## Tex30 Testis-expressed protein 30, Mus musculus

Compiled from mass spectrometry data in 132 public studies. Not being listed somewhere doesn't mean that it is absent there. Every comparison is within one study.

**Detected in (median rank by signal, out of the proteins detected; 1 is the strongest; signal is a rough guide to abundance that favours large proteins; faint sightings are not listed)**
  round spermatids: no. 790 of 5200 (1 study)
  testis: no. 900 of 5900 (7 studies, 690 to 1600)
  NSC-34 cells: no. 1200 of 6300 (1 study)
  spermatogonia: no. 1300 of 4600 (1 study)
  MIN6 cells: no. 2100 of 8300 (1 study)
  B16-F10 cells: no. 2200 of 7400 (1 study)
  spleen: no. 2400 of 7500 (3 studies, 2300 to 4700)
  BV-2 cells: no. 2200 of 6200 (3 studies, 1300 to 2300)
  spinal cord stem cell cultures: no. 2700 of 7700 (1 study)
  hematopoietic progenitor cells: no. 2600 of 6600 (1 study)
  bone marrow pro/pre-B cells: no. 2100 of 4200 (1 study)
  Neuro-2a cells: no. 2700 of 7200 (2 studies, 2500 to 3000)
  ovary: no. 2900 of 7900 (1 study)
  ML-1 cells: no. 2700 of 7000 (1 study)
  lung adenocarcinoma cells: no. 2400 of 5500 (1 study)
  bone marrow inflammatory monocytes: no. 2700 of 6700 (1 study)
  N9 microglia: no. 2700 of 6300 (1 study)
  posterior presomitic mesoderm: no. 3000 of 7400 (1 study)
  somites: no. 3100 of 7500 (1 study)
  anterior presomitic mesoderm: no. 3100 of 7500 (1 study)
  neuroblastoma tumor: no. 3300 of 8200 (2 studies, 2600 to 4000)
  blood progenitor cells: no. 3300 of 8300 (1 study)
  retinal progenitor cells: no. 2500 of 4700 (1 study)
  Th2 cells: no. 3100 of 7200 (2 studies, 2600 to 3600)
  pre-B cells: no. 2100 of 3100 (1 study)
  thymus: no. 3400 of 7900 (2 studies, 2800 to 4000)
  T cells: no. 3000 of 6100 (3 studies, 2700 to 3500)
  BMA3.1A7 cells: no. 2900 of 5500 (1 study)
  Ba/F3 cells: no. 2800 of 5300 (2 studies, 2700 to 3000)
  CD8+ T cells: no. 3200 of 6700 (9 studies, middle half 2900 to 3800)
  pancreatic epithelial cells: no. 2900 of 5400 (1 study)
  pluripotent stem cells: no. 3300 of 7000 (1 study)
  primary neurons: no. 3800 of 9200 (1 study)
  CD4+ T cells: no. 3300 of 7100 (6 studies, 2400 to 4200)
  preCFU-E bone marrow progenitors: no. 2600 of 4400 (1 study)
  NIH-3T3 cells: no. 3300 of 6800 (1 study)
  hepatoma cells: no. 3700 of 8600 (1 study)
  embryonic fibroblasts: no. 3500 of 6800 (9 studies, middle half 3200 to 4000)
  IMG microglial cells: no. 3700 of 7700 (2 studies, 2900 to 4500)
  E0771 cells: no. 3300 of 6000 (1 study)
  embryonic stem cells: no. 3000 of 5000 (19 studies, middle half 2600 to 3300)
  mIMCD3 cells: no. 3200 of 5400 (1 study)
  small cell lung cancer cells: no. 3300 of 5700 (1 study)
  B cells: no. 3700 of 7200 (2 studies, 2800 to 4600)
  immortalized bone marrow-derived macrophages: no. 3300 of 5700 (2 studies, 2800 to 3900)
  spleen B cells: no. 3400 of 5900 (2 studies, 3200 to 3700)
  RAW264.7 cells: no. 3600 of 6200 (1 study)
  Hoxb8 progenitor cells: no. 3100 of 4800 (1 study)
  lung tumor: no. 3200 of 5000 (2 studies, 2900 to 3500)
  MutuDC cells: no. 3700 of 6400 (1 study)
  kidney: no. 3800 of 6800 (1 study)
  cytotoxic T cells: no. 3700 of 6400 (4 studies, 3100 to 4000)
  J774A.1 cells: no. 3600 of 5900 (1 study)
  neocortex: no. 3400 of 5100 (1 study)
  gastruloids: no. 3400 of 5000 (1 study)
  embryonic cerebral cortex: no. 3700 of 6200 (2 studies, 3600 to 3900)
  Th17 cells: no. 3900 of 6000 (1 study)
  LLC cells: no. 3700 of 5500 (1 study)
  cardiac outflow tract: no. 4000 of 6200 (1 study)
  head: no. 3900 of 5800 (1 study)
  retina: no. 4500 of 7300 (3 studies, 2700 to 5100)
  lymph node T cells: no. 4400 of 7000 (1 study)
  embryo head: no. 4800 of 7400 (1 study)
  colon: no. 5500 of 9400 (2 studies, 5200 to 5700)

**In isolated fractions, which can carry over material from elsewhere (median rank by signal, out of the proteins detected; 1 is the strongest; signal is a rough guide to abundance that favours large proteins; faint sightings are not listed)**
  pachytene/diplotene/diakinesis spermatocytes, chromatin: no. 250 of 2000 (1 study)
  leptotene/zygotene spermatocytes, chromatin: no. 400 of 1700 (1 study)

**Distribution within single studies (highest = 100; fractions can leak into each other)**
  BV-2 cells 100, microglia 4

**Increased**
  primary B cells from mouse lymph nodes, activated in culture | LPS + IL-4 stimulation vs naive | 2.1x (n=3)
  CD19+ B cells sorted from lymph nodes of adult C57BL/6 mice | LPS and IL-4 (24 h) vs naive | 1.9x (n=3)
  B cells purified from lymph nodes of adult C57BL/6 mice | anti-CD40 + IL-4 (40 h) vs naive | 3.3x (n=3)
  B cells purified from lymph nodes of adult C57BL/6 mice | anti-IgM (40 h) vs naive | 6.2x (n=3)
  B cells purified from lymph nodes of adult C57BL/6 mice | anti-IgM + anti-CD40 (40 h) vs naive | 7.5x (n=3)
  B cells purified from lymph nodes of adult C57BL/6 mice | anti-IgM + anti-CD40 + IL-4 (40 h) vs naive | 6.3x (n=3)
  B cells purified from lymph nodes of adult C57BL/6 mice | anti-IgM + IL-4 (40 h) vs naive | 3.8x (n=3)
  CD8+ T cells from wild-type mice | CD3/CD28 stimulation for 48 h vs not stimulated, Foxk1 knockout | 4.5x (n=4)
  mouse embryonic fibroblasts and early iPSC colonies during reprogramming with Yamanaka factors | day 3 vs day 0 of reprogramming, wild-type | 2.2x (n=3)
  immortalized mouse macrophages with CRISPR MARCKS knockout | LPS (24 h) vs untreated, in MARCKS knockout cells | 2.3x (n=3)
  mouse MBEC4 brain microvascular endothelial cells | low arginine vs normal arginine medium, both with DMSO | 1.7x (n=3)
  mouse MBEC4 brain microvascular endothelial cells | low arginine vs normal arginine medium, both with GCN2iB | 1.5x (n=3)

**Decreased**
  splenic follicular B cells from mice, sorted and activated in culture with anti-IgM and IL-4 for 24 h | Myc knockout vs control | 2.1x (n=3)
  cytoplasmic fraction of bone marrow cells from INR leukemic mice co-cultured with bone marrow endothelial cells | Compound 27 Elovl1 inhibitor (5 days) vs vehicle | 1.5x (n=3)
  mouse EPP2 pancreatic cancer cells with doxycycline-induced Cas9 | Ctu1 knockout vs control, both with 50 nM rapamycin | 1.9x (n=5)
  mouse EPP2 pancreatic cancer cells with doxycycline-induced Cas9 | Elp3 knockout vs control, both with 50 nM rapamycin | 1.7x (n=5)
  mouse EPP2 pancreatic cancer cells with doxycycline-induced Cas9 | 50 nM rapamycin (40 h) vs DMSO in Ctu1 knockout cells | 1.9x (n=5)
  mouse EPP2 pancreatic cancer cells with doxycycline-induced Cas9 | 50 nM rapamycin (40 h) vs DMSO in Elp3 knockout cells | 1.6x (n=5)
  mouse embryonic stem cell-derived gastruloids | 72 h vs 0 h | 1.8x (n=3)
  mini-gut organoids grown from mouse Lgr5+ intestinal stem cells in Matrigel | differentiated enterocyte-like state (Wnt inhibition with IWP-2) vs crypt-like state (Wnt stimulation with CHIR99021) | quantified only in crypt-like (n=3)
  mini-gut organoids grown in Matrigel from mouse Lgr5+ intestinal stem cells | differentiated (Wnt inhibition, IWP-2) vs crypt-like (Wnt stimulation, CHIR99021) | quantified only in Crypt-like (n=3)
  oocyte-like cells (mini-oocytes) induced in culture from mouse embryonic stem cells vs fully grown oocytes collected from ovaries of mice | 4F mini-oocytes (day 21) vs in vivo fully grown oocytes | 1.9x (n=3)
  oocytes isolated from mouse ovaries | postnatal day 5 vs day 2 | 3.1x (n=6)
  testis of six-week-old male C57 mice | NHWD870 (4 mg/kg, 3 weeks) vs untreated | 1.4x (n=3)